**IRAK3 (Interleukin 1 receptor associated kinase 3), Sus scrofa**

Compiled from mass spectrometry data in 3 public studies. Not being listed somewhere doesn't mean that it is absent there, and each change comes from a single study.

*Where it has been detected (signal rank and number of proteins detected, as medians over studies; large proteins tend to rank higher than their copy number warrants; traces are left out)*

* liver [#2300 of 5600 (1 study)]
* pancreas [#3900 of 6000 (1 study)]
* lung [#4200 of 6100 (1 study)]